Title: protein CDV3 homolog (XP_020925123.1), Sus scrofa

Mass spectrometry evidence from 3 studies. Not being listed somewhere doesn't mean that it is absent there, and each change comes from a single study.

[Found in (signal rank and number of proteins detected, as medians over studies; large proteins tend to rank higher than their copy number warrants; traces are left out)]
  muscle satellite cells — rank 760 of 2700 (1 study)
  heart — rank 1100 of 1700 (1 study)
  skeletal muscle — rank 1400 of 2100 (1 study)